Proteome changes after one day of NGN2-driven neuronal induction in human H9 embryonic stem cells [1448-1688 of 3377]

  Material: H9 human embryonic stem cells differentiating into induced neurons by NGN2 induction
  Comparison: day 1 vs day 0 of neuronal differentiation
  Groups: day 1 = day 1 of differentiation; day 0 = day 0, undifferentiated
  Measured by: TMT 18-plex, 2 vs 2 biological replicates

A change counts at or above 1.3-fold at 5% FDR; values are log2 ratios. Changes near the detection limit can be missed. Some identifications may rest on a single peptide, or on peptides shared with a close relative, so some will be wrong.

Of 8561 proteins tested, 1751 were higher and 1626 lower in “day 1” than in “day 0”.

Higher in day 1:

| Gene name | Description | Log2 ratio |
| --- | --- | --- |
| PALM | Paralemmin-1 | +0.8 |
| GNB1 | Guanine nucleotide-binding protein G(I)/G(S)/G(T) subunit beta-1 | +0.8 |
| TPPP | Tubulin polymerization-promoting protein | +0.8 |
| KDM4C | Lysine-specific demethylase 4C | +0.8 |
| MAP2 | Microtubule-associated protein 2 | +0.8 |
| EFNB2 | Ephrin-B2 | +0.8 |
| DYM | Dymeclin | +0.8 |
| LSM7 | U6 snRNA-associated Sm-like protein LSm7 | +0.8 |
| PCNT | Pericentrin | +0.8 |
| NCALD | Neurocalcin-delta | +0.8 |
| ANO9 | Anoctamin-9 | +0.8 |
| TM7SF2 | Delta(14)-sterol reductase TM7SF2 | +0.8 |
| PRKAA2 | 5'-AMP-activated protein kinase catalytic subunit alpha-2 | +0.8 |
| EMILIN1 | EMILIN-1 | +0.8 |
| NR2F1 | COUP transcription factor 1 | +0.8 |
| CTNND2 | Catenin delta-2 | +0.8 |
| BMP1 | Bone morphogenetic protein 1 | +0.8 |
| EPS8 | Epidermal growth factor receptor kinase substrate 8 | +0.8 |
| HOMER3 | Homer protein homolog 3 | +0.8 |
| TRIM62 | E3 ubiquitin-protein ligase TRIM62 | +0.8 |
| CADM2 | Cell adhesion molecule 2 | +0.8 |
| NEK7 | Serine/threonine-protein kinase Nek7 | +0.8 |
| PC | Pyruvate carboxylase, mitochondrial | +0.8 |
| FNDC3A | Fibronectin type-III domain-containing protein 3A | +0.8 |
| TAPT1 | Transmembrane anterior posterior transformation protein 1 homolog | +0.8 |
| PLEKHM1 | Pleckstrin homology domain-containing family M member 1 | +0.8 |
| NCCRP1 | F-box only protein 50 | +0.8 |
| CPLX2 | Complexin-2 | +0.8 |
| PLGRKT | Plasminogen receptor (KT) | +0.8 |
| RPS15 | Isoform of P62841, 40S ribosomal protein S15 | +0.8 |
| TRIM9 | E3 ubiquitin-protein ligase TRIM9 | +0.8 |
| ZC3H12C | Probable ribonuclease ZC3H12C | +0.8 |
| SUN2 | SUN domain-containing protein 2 | +0.8 |
| SSNA1 | Microtubule nucleation factor SSNA1 | +0.8 |
| GPD1 | Glycerol-3-phosphate dehydrogenase [NAD(+)], cytoplasmic | +0.8 |
| ITSN2 | Intersectin-2 | +0.8 |
| CORO1A | Coronin-1A | +0.8 |
| TOM1L2 | TOM1-like protein 2 | +0.8 |
| HECW2 | E3 ubiquitin-protein ligase HECW2 | +0.8 |
| SPPL2A | Signal peptide peptidase-like 2A | +0.8 |
| WNK4 | Serine/threonine-protein kinase WNK4 | +0.8 |
| MSI1 | RNA-binding protein Musashi homolog 1 | +0.8 |
| INPP5F | Phosphatidylinositide phosphatase SAC2 | +0.8 |
| NEK2 | Serine/threonine-protein kinase Nek2 | +0.8 |
| BAIAP2 | Isoform of Q9UQB8, Brain-specific angiogenesis inhibitor 1-associated protein 2 | +0.8 |
| CHMP2A | Charged multivesicular body protein 2a | +0.8 |
| LRRC24 | Leucine-rich repeat-containing protein 24 | +0.8 |
| MAP3K1 | Mitogen-activated protein kinase kinase kinase 1 | +0.8 |
| RAD23A | UV excision repair protein RAD23 homolog A | +0.8 |
| MTMR4 | Phosphatidylinositol-3,5-bisphosphate 3-phosphatase MTMR4 | +0.8 |
| ME3 | NADP-dependent malic enzyme, mitochondrial | +0.8 |
| FBXL17 | F-box/LRR-repeat protein 17 | +0.8 |
| WASHC3 | WASH complex subunit 3 | +0.8 |
| BTN2A1 | Butyrophilin subfamily 2 member A1 | +0.8 |
| ABCB10 | ATP-binding cassette sub-family B member 10, mitochondrial | +0.8 |
| OSBPL7 | Oxysterol-binding protein-related protein 7 | +0.8 |
| CCDC50 | Coiled-coil domain-containing protein 50 | +0.8 |
| LPIN3 | Phosphatidate phosphatase LPIN3 | +0.8 |
| CDYL2 | Chromodomain Y-like protein 2 | +0.8 |
| CA3 | Carbonic anhydrase 3 | +0.8 |
| SYNE1 | Nesprin-1 | +0.8 |
| CCDC167 | Coiled-coil domain-containing protein 167 | +0.8 |
| ARPP19 | cAMP-regulated phosphoprotein 19 | +0.8 |
| ZFPM1 | Zinc finger protein ZFPM1 | +0.8 |
| FHL1 | Four and a half LIM domains protein 1 | +0.8 |
| MFAP3 | Microfibril-associated glycoprotein 3 | +0.8 |
| SIPA1L3 | Signal-induced proliferation-associated 1-like protein 3 | +0.8 |
| LAMC3 | Laminin subunit gamma-3 | +0.8 |
| SIRT4 | NAD-dependent protein lipoamidase sirtuin-4, mitochondrial | +0.8 |
| TMEM70 | Transmembrane protein 70, mitochondrial | +0.8 |
| SKI | Ski oncogene | +0.8 |
| ELFN1 | Protein ELFN1 | +0.8 |
| CLN3 | Battenin | +0.7 |
| NLGN2 | Neuroligin-2 | +0.7 |
| EBP | 3-beta-hydroxysteroid-Delta(8),Delta(7)-isomerase | +0.7 |
| IFI27L2 | Interferon alpha-inducible protein 27-like protein 2 | +0.7 |
| TENM4 | Teneurin-4 | +0.7 |
| AIMP2 | Aminoacyl tRNA synthase complex-interacting multifunctional protein 2 | +0.7 |
| CPQ | Carboxypeptidase Q | +0.7 |
| ATP11B | Phospholipid-transporting ATPase IF | +0.7 |
| SPART | Spartin | +0.7 |
| MGAT5 | Alpha-1,6-mannosylglycoprotein 6-beta-N-acetylglucosaminyltransferase A | +0.7 |
| SLC25A35 | Solute carrier family 25 member 35 | +0.7 |
| CIAO1 | Probable cytosolic iron-sulfur protein assembly protein CIAO1 | +0.7 |
| EPHB2 | Ephrin type-B receptor 2 | +0.7 |
| SORCS2 | VPS10 domain-containing receptor SorCS2 | +0.7 |
| CNKSR1 | Connector enhancer of kinase suppressor of ras 1 | +0.7 |
| GPR180 | Integral membrane protein GPR180 | +0.7 |
| UGT3A2 | UDP-glucuronosyltransferase 3A2 | +0.7 |
| GPRC5C | G-protein coupled receptor family C group 5 member C | +0.7 |
| ITPRID2 | Protein ITPRID2 | +0.7 |
| NUAK1 | NUAK family SNF1-like kinase 1 | +0.7 |
| SNAP91 | Clathrin coat assembly protein AP180 | +0.7 |
| CD81 | CD81 antigen | +0.7 |
| PHLDB2 | Pleckstrin homology-like domain family B member 2 | +0.7 |
| RAB3A | Ras-related protein Rab-3A | +0.7 |
| PTGR1 | Prostaglandin reductase 1 | +0.7 |
| ERCC6 | DNA excision repair protein ERCC-6 | +0.7 |
| BAIAP2L1 | BAR/IMD domain-containing adapter protein 2-like 1 | +0.7 |
| ZBTB41 | Zinc finger and BTB domain-containing protein 41 | +0.7 |
| FBXL7 | F-box/LRR-repeat protein 7 | +0.7 |
| VRK1 | Isoform of Q99986, Serine/threonine-protein kinase VRK1 | +0.7 |
| LIMS1 | LIM and senescent cell antigen-like-containing domain protein 1 | +0.7 |
| ABHD2 | Monoacylglycerol lipase ABHD2 | +0.7 |
| ACP2 | Lysosomal acid phosphatase | +0.7 |
| TMEM134 | Transmembrane protein 134 | +0.7 |
| POMGNT1 | Protein O-linked-mannose beta-1,2-N-acetylglucosaminyltransferase 1 | +0.7 |
| GLS | Glutaminase kidney isoform, mitochondrial | +0.7 |
| ORMDL2 | ORM1-like protein 2 | +0.7 |
| DOCK6 | Dedicator of cytokinesis protein 6 | +0.7 |
| GOPC | Golgi-associated PDZ and coiled-coil motif-containing protein | +0.7 |
| PLCB1 | 1-phosphatidylinositol 4,5-bisphosphate phosphodiesterase beta-1 | +0.7 |
| NEIL3 | Endonuclease 8-like 3 | +0.7 |
| SLC35A5 | UDP-sugar transporter protein SLC35A5 | +0.7 |
| FOXP4 | Forkhead box protein P4 | +0.7 |
| LPIN1 | Phosphatidate phosphatase LPIN1 | +0.7 |
| RAD51C | DNA repair protein RAD51 homolog 3 | +0.7 |
| KLHL22 | Kelch-like protein 22 | +0.7 |
| SMIM12 | Small integral membrane protein 12 | +0.7 |
| PRKAR2B | cAMP-dependent protein kinase type II-beta regulatory subunit | +0.7 |
| LRIG1 | Leucine-rich repeats and immunoglobulin-like domains protein 1 | +0.7 |

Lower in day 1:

| Symbol | Protein name | Log2 ratio |
| --- | --- | --- |
| LDAH | Lipid droplet-associated hydrolase | -0.7 |
| MOAP1 | Modulator of apoptosis 1 | -0.7 |
| RPL22 | Large ribosomal subunit protein eL22 | -0.7 |
| ERCC6L | DNA excision repair protein ERCC-6-like | -0.7 |
| TBL3 | Transducin beta-like protein 3 | -0.7 |
| HERC2 | E3 ubiquitin-protein ligase HERC2 | -0.7 |
| KLHL36 | Kelch-like protein 36 | -0.7 |
| SEH1L | Nucleoporin SEH1 | -0.7 |
| PRUNE2 | Protein prune homolog 2 | -0.7 |
| UTP6 | U3 small nucleolar RNA-associated protein 6 homolog | -0.7 |
| XYLT2 | Xylosyltransferase 2 | -0.7 |
| CAAP1 | Caspase activity and apoptosis inhibitor 1 | -0.7 |
| RRS1 | Ribosome biogenesis regulatory protein homolog | -0.7 |
| ANKZF1 | tRNA endonuclease ANKZF1 | -0.7 |
| PEX26 | Peroxisome assembly protein 26 | -0.7 |
| MMP16 | Matrix metalloproteinase-16 | -0.7 |
| DALRD3 | DALR anticodon-binding domain-containing protein 3 | -0.7 |
| GLUL | Glutamine synthetase | -0.7 |
| TNK1 | Non-receptor tyrosine-protein kinase TNK1 | -0.7 |
| EIF3M | Eukaryotic translation initiation factor 3 subunit M | -0.7 |
| CNDP2 | Cytosolic non-specific dipeptidase | -0.7 |
| KANK1 | KN motif and ankyrin repeat domain-containing protein 1 | -0.7 |
| RTKN | Rhotekin | -0.6 |
| PCOLCE | Procollagen C-endopeptidase enhancer 1 | -0.6 |
| LRATD2 | Protein LRATD2 | -0.6 |
| DDX51 | ATP-dependent RNA helicase DDX51 | -0.6 |
| PAM | Peptidyl-glycine alpha-amidating monooxygenase | -0.6 |
| GEMIN6 | Gem-associated protein 6 | -0.6 |
| MRPS35 | Small ribosomal subunit protein mS35 | -0.6 |
| NAP1L3 | Nucleosome assembly protein 1-like 3 | -0.6 |
| EFTUD2 | 116 kDa U5 small nuclear ribonucleoprotein component | -0.6 |
| LIN28A | Protein lin-28 homolog A | -0.6 |
| KIAA0586 | Protein TALPID3 | -0.6 |
| RPF2 | Ribosome production factor 2 homolog | -0.6 |
| A0A6Q8PHG4 | Tripartite motif-containing protein 2 | -0.6 |
| RIF1 | Telomere-associated protein RIF1 | -0.6 |
| MAP6D1 | MAP6 domain-containing protein 1 | -0.6 |
| RAB20 | Ras-related protein Rab-20 | -0.6 |
| ZC3H18 | Zinc finger CCCH domain-containing protein 18 | -0.6 |
| SLC6A8 | Sodium- and chloride-dependent creatine transporter 1 | -0.6 |
| HSDL2 | Hydroxysteroid dehydrogenase-like protein 2 | -0.6 |
| IQGAP2 | Ras GTPase-activating-like protein IQGAP2 | -0.6 |
| SLC27A4 | Long-chain fatty acid transport protein 4 | -0.6 |
| CDC7 | Cell division cycle 7-related protein kinase | -0.6 |
| RBM34 | RNA-binding protein 34 | -0.6 |
| MMTAG2 | Multiple myeloma tumor-associated protein 2 | -0.6 |
| TMEM163 | Transmembrane protein 163 | -0.6 |
| ZFP90 | Zinc finger protein 90 homolog | -0.6 |
| PATZ1 | POZ-, AT hook-, and zinc finger-containing protein 1 | -0.6 |
| HAUS1 | HAUS augmin-like complex subunit 1 | -0.6 |
| PES1 | Pescadillo homolog | -0.6 |
| BRMS1 | Breast cancer metastasis-suppressor 1 | -0.6 |
| EIF2S2 | Eukaryotic translation initiation factor 2 subunit 2 | -0.6 |
| KIF20B | Kinesin-like protein KIF20B | -0.6 |
| FOXO3 | Forkhead box protein O3 | -0.6 |
| RNF111 | E3 ubiquitin-protein ligase Arkadia | -0.6 |
| AHI1 | Jouberin | -0.6 |
| MRPL41 | Large ribosomal subunit protein mL41 | -0.6 |
| TMEM30A | Cell cycle control protein 50A | -0.6 |
| MAP2K6 | Dual specificity mitogen-activated protein kinase kinase 6 | -0.6 |
| NRXN1 | Neurexin-1 | -0.6 |
| SLX9 | Ribosome biogenesis protein SLX9 homolog | -0.6 |
| PRPF31 | U4/U6 small nuclear ribonucleoprotein Prp31 | -0.6 |
| FAM222B | Protein FAM222B | -0.6 |
| SREK1 | Splicing regulatory glutamine/lysine-rich protein 1 | -0.6 |
| NUP205 | Nuclear pore complex protein Nup205 | -0.6 |
| CDON | Cell adhesion molecule-related/down-regulated by oncogenes | -0.6 |
| SELENOF | Selenoprotein F | -0.6 |
| LMTK2 | Serine/threonine-protein kinase LMTK2 | -0.6 |
| GRWD1 | Glutamate-rich WD repeat-containing protein 1 | -0.6 |
| BCLAF1 | Bcl-2-associated transcription factor 1 | -0.6 |
| ARHGAP18 | Rho GTPase-activating protein 18 | -0.6 |
| MPHOSPH10 | U3 small nucleolar ribonucleoprotein protein MPP10 | -0.6 |
| ZNF622 | Cytoplasmic 60S subunit biogenesis factor ZNF622 | -0.6 |
| ZNF93 | Zinc finger protein 93 | -0.6 |
| ITGA2 | Integrin alpha-2 | -0.6 |
| EXOSC4 | Exosome complex component RRP41 | -0.6 |
| CYTH1 | Cytohesin-1 | -0.6 |
| ITPR3 | Inositol 1,4,5-trisphosphate-gated calcium channel ITPR3 | -0.6 |
| UBE2C | Ubiquitin-conjugating enzyme E2 C | -0.6 |
| PPIB | Peptidyl-prolyl cis-trans isomerase B | -0.6 |
| EHMT2 | Histone-lysine N-methyltransferase EHMT2 | -0.6 |
| EPHB4 | Ephrin type-B receptor 4 | -0.6 |
| NXT1 | NTF2-related export protein 1 | -0.6 |
| COL14A1 | Collagen alpha-1(XIV) chain | -0.6 |
| DDX52 | Probable ATP-dependent RNA helicase DDX52 | -0.6 |
| ERGIC3 | Endoplasmic reticulum-Golgi intermediate compartment protein 3 | -0.6 |
| SMARCA1 | SWI/SNF-related matrix-associated actin-dependent regulator of chromatin subfamily A member 1 | -0.6 |
| AKAP17A | A-kinase anchor protein 17A | -0.6 |
| ESCO1 | N-acetyltransferase ESCO1 | -0.6 |
| HSPA9 | Stress-70 protein, mitochondrial | -0.6 |
| NHP2 | H/ACA ribonucleoprotein complex subunit 2 | -0.6 |
| HAUS2 | HAUS augmin-like complex subunit 2 | -0.6 |
| HDAC4 | Histone deacetylase 4 | -0.6 |
| CENPF | Centromere protein F | -0.6 |
| RBMS1 | RNA-binding motif, single-stranded-interacting protein 1 | -0.6 |
| PHLPP2 | PH domain leucine-rich repeat-containing protein phosphatase 2 | -0.6 |
| ABTB2 | Ankyrin repeat and BTB/POZ domain-containing protein 2 | -0.6 |
| IFT81 | Intraflagellar transport protein 81 homolog | -0.6 |
| NUP210 | Nuclear pore membrane glycoprotein 210 | -0.6 |
| ZBTB46 | Zinc finger and BTB domain-containing protein 46 | -0.6 |
| NCL | Nucleolin | -0.6 |
| JAG1 | Protein jagged-1 | -0.6 |
| PLEKHO1 | Pleckstrin homology domain-containing family O member 1 | -0.6 |
| DEGS1 | Sphingolipid delta(4)-desaturase DES1 | -0.6 |
| AKAP1 | A-kinase anchor protein 1, mitochondrial | -0.6 |
| NAA50 | N-alpha-acetyltransferase 50 | -0.6 |
| ARL6IP4 | ADP-ribosylation factor-like protein 6-interacting protein 4 | -0.6 |
| COX5B | Cytochrome c oxidase subunit 5B, mitochondrial | -0.6 |
| GPATCH1 | G patch domain-containing protein 1 | -0.6 |
| MGAT5B | Alpha-1,6-mannosylglycoprotein 6-beta-N-acetylglucosaminyltransferase B | -0.6 |
| GUF1 | Translation factor GUF1, mitochondrial | -0.6 |
| UPF3B | Regulator of nonsense transcripts 3B | -0.6 |
| PIK3CD | Phosphatidylinositol 4,5-bisphosphate 3-kinase catalytic subunit delta isoform | -0.6 |
| SCNM1 | Sodium channel modifier 1 | -0.6 |
| LRRC4B | Leucine-rich repeat-containing protein 4B | -0.6 |
| IGDCC3 | Immunoglobulin superfamily DCC subclass member 3 | -0.6 |
| RER1 | Protein RER1 | -0.6 |
| MAGED4 | Melanoma-associated antigen D4 | -0.6 |
| WIZ | Protein Wiz | -0.6 |